**Protein disulfide-isomerase (PDIA3) in Macaca mulatta**

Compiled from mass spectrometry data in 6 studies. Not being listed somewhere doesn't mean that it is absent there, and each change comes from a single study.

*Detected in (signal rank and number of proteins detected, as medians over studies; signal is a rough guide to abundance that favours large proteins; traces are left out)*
- pituitary gland | #28 of 7200 (1 study)
- thyroid gland | #37 of 5000 (1 study)
- spleen | #49 of 6400 (1 study)
- duodenum | #63 of 5900 (1 study)
- stomach | #67 of 6600 (1 study)
- thymus | #73 of 6800 (1 study)
- liver | #70 of 4900 (1 study)
- adrenal gland | #86 of 7100 (1 study)
- fallopian tube | #82 of 6400 (1 study)
- ovary | #78 of 4400 (1 study)
- cecum | #96 of 6500 (1 study)
- ileocecum | #130 of 5300 (1 study)
- uterus | #130 of 4800 (1 study)
- lung | #160 of 6200 (1 study)
- skin of back | #160 of 5300 (1 study)
- facial skin | #140 of 3400 (1 study)
- pancreas | #190 of 5300 (1 study)
- kidney | #230 of 5900 (1 study)
- carotid artery | #250 of 4500 (1 study)
- aortic arch | #260 of 4800 (1 study)
- frontal pole | #320 of 6000 (1 study)
- hypothalamus | #360 of 6100 (1 study)
- supramarginal gyrus | #380 of 6200 (1 study)
- femoral artery | #300 of 3500 (1 study)
- superior temporal gyrus | #400 of 6000 (1 study)
- hippocampus | #400 of 5800 (1 study)
- femoral vein | #330 of 3300 (1 study)
- primary visual cortex | #200 of 1200 (1 study)
- entorhinal cortex | #250 of 1300 (1 study)
- seminal plasma | #290 of 1600 (1 study)
- heart | #420 of 3300 (1 study)
- dorsolateral prefrontal cortex | #290 of 1100 (1 study)
- skeletal muscle | #720 of 2000 (1 study)
- cerebrospinal fluid | #480 of 750 (1 study)

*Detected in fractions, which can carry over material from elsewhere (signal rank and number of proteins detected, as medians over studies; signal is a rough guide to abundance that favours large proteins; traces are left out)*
- prefrontal cortex, heat-stable fraction | #290 of 1200 (1 study)
- amniotic fluid, depleted of abundant proteins | #360 of 1300 (1 study)